**Plasmalemma vesicle associated protein (PLVAP) in Sus scrofa**

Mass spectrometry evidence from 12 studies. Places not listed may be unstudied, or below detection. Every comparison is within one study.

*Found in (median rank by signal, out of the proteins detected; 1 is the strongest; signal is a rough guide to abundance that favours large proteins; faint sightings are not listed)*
lung	rank 900 of 2800 (2 studies, 270 to 1500)
kidney	rank 1200 of 3300 (1 study)
glomerulus	rank 800 of 1400 (1 study)
pancreas	rank 1800 of 6500 (2 studies, 1200 to 2300)
lung lower lobe	rank 1200 of 3200 (1 study)
lung upper lobe	rank 1300 of 2900 (1 study)
lung	rank 2000 of 6100 (1 study)
endometrium	rank 2200 of 5100 (1 study)
longissimus dorsi muscle	rank 2400 of 5100 (1 study)
pituitary gland	rank 3400 of 6400 (1 study)

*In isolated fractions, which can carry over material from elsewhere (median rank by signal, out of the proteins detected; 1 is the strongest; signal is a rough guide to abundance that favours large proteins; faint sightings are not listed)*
gastric parietal cells, tubulovesicles	rank 500 of 2400 (1 study)
gastric parietal cells, stimulation-associated vesicles	rank 530 of 2400 (1 study)